Title: Small molecules identified in a peanut-based ready-to-use supplementary food

Ready-to-use supplementary food is a peanut-based paste, fortified with vitamins and minerals, that needs no cooking or water and is given to children with moderate acute malnutrition. The product was extracted with ethanol and methanol and analysed by reversed-phase liquid chromatography with tandem mass spectrometry in positive ion mode. Compounds were named by matching fragment spectra to reference libraries.

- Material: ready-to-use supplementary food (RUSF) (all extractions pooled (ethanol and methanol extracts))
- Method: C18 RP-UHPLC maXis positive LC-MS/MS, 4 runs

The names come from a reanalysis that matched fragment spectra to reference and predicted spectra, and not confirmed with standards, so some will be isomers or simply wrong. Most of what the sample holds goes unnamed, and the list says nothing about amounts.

metabolite	runs_identified_in
Riboflavin	4/4
Glu-Tyr	3/4
Folic acid	2/4
Glycerophosphocholine	2/4
N-Acetyltryptophan	2/4

Folic acid is a synthetic form of folate that is added to fortified foods, and its detection fits the vitamin premix used in such products. Riboflavin may come from the premix as well as from the ingredients themselves.